== Small glutamine-rich tetratricopeptide repeat-containing protein beta (SGTB) in Sus scrofa ==

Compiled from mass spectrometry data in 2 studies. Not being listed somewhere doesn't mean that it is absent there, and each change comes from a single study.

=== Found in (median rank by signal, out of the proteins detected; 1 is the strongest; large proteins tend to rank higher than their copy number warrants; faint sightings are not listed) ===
  cerebral cortex — #1100 of 4600 (1 study)
  caudate nucleus — #1600 of 5100 (1 study)
  liver — #2400 of 5600 (1 study)